# RAB6C (Ras-related protein Rab-6C), Homo sapiens

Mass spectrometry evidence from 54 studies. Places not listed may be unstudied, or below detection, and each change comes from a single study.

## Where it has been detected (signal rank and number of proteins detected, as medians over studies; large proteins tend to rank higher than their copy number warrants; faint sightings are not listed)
- 451Lu cells — #640 of 4000 (1 study)
- mature monocyte-derived dendritic cells (Homo sapiens with human herpesvirus 2) — #1200 of 3800 (1 study)
- semen — #930 of 1800 (1 study)
- monocyte-derived mature dendritic cells — #1400 of 3900 (1 study)
- mature monocyte-derived dendritic cells — #1500 of 3800 (1 study)
- platelets — #1500 of 3800 (2 studies, 1500 to 1600)
- monocyte-derived mature dendritic cells (Homo sapiens with Human alphaherpesvirus 2) — #1600 of 3900 (1 study)
- bronchial epithelial cells — #1600 of 3700 (1 study)
- mature monocyte-derived dendritic cells (Homo sapiens with human herpesvirus 1) — #1800 of 3800 (1 study)
- retina — #1400 of 2100 (1 study)
- iPSC-derived cortical neurons — #2100 of 4600 (1 study)
- U-87 MG cells — #1600 of 2500 (1 study)
- umbilical vein endothelial cells — #2600 of 6500 (1 study)
- SW1463 cells — #3100 of 8600 (1 study)
- SGBS preadipocytes — #1800 of 2600 (1 study)
- pancreas — #2600 of 5400 (2 studies, 2100 to 3200)
- substantia nigra — #2600 of 5000 (2 studies, 2400 to 2800)
- liver — #2600 of 4900 (5 studies, 1300 to 3900)
- glioblastoma cells — #2100 of 3200 (1 study)
- mesenchymal stem cells — #3000 of 6300 (1 study)
- HUVEC — #3100 of 6500 (1 study)
- diffuse intrinsic pontine glioma cells — #2300 of 3800 (1 study)
- monocyte-derived mature dendritic cells (Homo sapiens with Human alphaherpesvirus 1) — #2400 of 3900 (1 study)
- placental villi — #2200 of 3200 (1 study)
- MIA PaCa-2 cells — #3700 of 8600 (1 study)
- kidney — #2600 of 3900 (1 study)
- SEM cells — #3900 of 8100 (1 study)
- breast tumor — #3600 of 6700 (1 study)
- kidney tubules — #3100 of 5000 (1 study)
- AGS cells — #3300 of 5200 (2 studies, 3000 to 3600)
- colorectal cancer organoids — #3700 of 6200 (1 study)
- Calu-3 cells — #4200 of 7400 (1 study)
- lymphoma cell lines — #4800 of 9100 (1 study)
- Huh7 cells — #4500 of 7900 (2 studies, 4100 to 4800)
- Calu-3 cells (Homo sapiens with Severe acute respiratory syndrome coronavirus 2) — #4400 of 7400 (1 study)
- prefrontal cortex — #4800 of 8500 (1 study)
- Caco-2 cells — #4400 of 7400 (1 study)
- induced neurons — #4600 of 7600 (1 study)
- Caco-2 cells (Homo sapiens with Severe acute respiratory syndrome coronavirus 2) — #4500 of 7400 (1 study)
- iPSC-derived dopaminergic neurons — #5000 of 8800 (1 study)
- Huh7 cells (Homo sapiens with Severe acute respiratory syndrome coronavirus 2) — #4900 of 7600 (1 study)
- OECM-1 cells — #4600 of 6700 (1 study)
- RKO cells — #5100 of 7300 (1 study)

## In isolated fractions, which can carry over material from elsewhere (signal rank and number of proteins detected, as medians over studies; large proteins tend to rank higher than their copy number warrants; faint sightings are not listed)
- K562 cells, lysosomes — #890 of 3700 (1 study)

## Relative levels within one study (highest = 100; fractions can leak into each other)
- thyroid cancer cells 100, stomach cancer cell lines 84, central nervous system cancer cell lines 84, ovary cancer cell lines 82, down to autonomic ganglia cancer cell lines 30
- SK-MEL-1 cells 100, G-361 cells 79, SK-MEL-3 cells 76, SH-4 cells 70, down to A375 cells 29
- SNU-182 cells 100, SNU-387 cells 100, Huh7 cells 87, HLE cells 80, down to PH5CH-LTm cells 18

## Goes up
- human ASC/TERT1 adipose-derived mesenchymal stem cells carrying a control shRNA vector | osteogenic induction for 14 days vs growth medium (day 0), control shRNA cells | 2.8x (n=3)
- human H9 embryonic stem cell-derived induced neurons at day 20 of differentiation | ATG12 knockout vs wild type | 1.5x (n=4)
- human Ff-I01 iPSCs differentiated into hepatocyte-like cells in 2D culture | day 21 of differentiation vs day 0 iPSCs | 20x (n=3)
- lysosomes isolated by Lyso-IP from human K562 CRISPRi cells (total lysosomal extract) | MYLIP knockdown vs non-targeting control | 1.4x (n=3)
- human ReNcell neural stem cells differentiated into neurons | day 8 vs day 0 of neuronal induction, 2D culture | 2x (n=2)
- human ReNcell neural stem cells differentiated into neurons | day 18 vs day 0 of neuronal induction, 2D culture | 2x (n=2)
- human ReNcell neural stem cells differentiated into neurons | day 18 vs day 0 of neuronal induction, 3D culture | 1.8x (n=2)
- human SW1222 colorectal cancer cells | hypoxia vs normoxia, both at pH 6.4 | 1.5x (n=3)
- human U1 promonocytic cells latently infected with HIV-1 | prostratin vs untreated | 1.4x (n=3)
- primary human umbilical vein endothelial cells (HUVEC) | 1 mM glyoxal (48 h) vs untreated | 1.6x (n=4)

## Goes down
- primary human brain astrocytes cultured from healthy cortical tissue | SARS-CoV-2 infection vs mock | 1.3x (n=3)
- primary human brain astrocytes cultured from healthy cortical tissue | HIV-1 and SARS-CoV-2 co-infection vs mock | 1.4x (n=3)
- human iPSC-derived cells carrying doxycycline-inducible NGN2, cultured feeder-free | day 7 of neuronal induction vs undifferentiated iPSCs | 1.6x (n=3)
- human iPSC-derived cells carrying doxycycline-inducible NGN2, cultured feeder-free | day 14 of neuronal induction vs undifferentiated iPSCs | 1.5x (n=3)
- human SH-SY5Y neuroblastoma cells | heterozygous USP7 knockout vs wild type, undifferentiated | 3.6x (n=3)
- human SH-SY5Y neuroblastoma cells | differentiated vs undifferentiated, wild type | quantified only in Undiff WT (n=3)

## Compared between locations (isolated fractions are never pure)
- Homo sapiens | HepG2 cells vs PH5CH hepatocytes | 1.6x higher (n=3)